## Sus scrofa PTN Pleiotrophin

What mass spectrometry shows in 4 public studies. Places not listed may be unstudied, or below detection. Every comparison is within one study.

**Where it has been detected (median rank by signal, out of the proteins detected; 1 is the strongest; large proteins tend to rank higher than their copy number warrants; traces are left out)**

- articular cartilage | no. 290 of 520 (1 study)
- granulosa cells | no. 2900 of 4300 (1 study)
- caudate nucleus | no. 3500 of 5100 (1 study)

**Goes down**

- 240 days vs 60 days of age — backfat of Ningxiang barrow pigs — 1.6-fold (n=3)